# CALM (Calmodulin) in Oryctolagus cuniculus

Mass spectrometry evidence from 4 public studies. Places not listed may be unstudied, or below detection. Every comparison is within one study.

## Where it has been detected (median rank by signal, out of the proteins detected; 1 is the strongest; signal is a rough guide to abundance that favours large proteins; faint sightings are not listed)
* heart left ventricle — no. 370 of 4300 (1 study)
* seminal plasma — no. 200 of 460 (1 study)
* adipose-derived mesenchymal stem cells — no. 660 of 1800 (1 study)

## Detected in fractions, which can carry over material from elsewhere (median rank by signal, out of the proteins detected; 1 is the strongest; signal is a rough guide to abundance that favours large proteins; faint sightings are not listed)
* brain, extracellular vesicles — no. 53 of 1600 (1 study)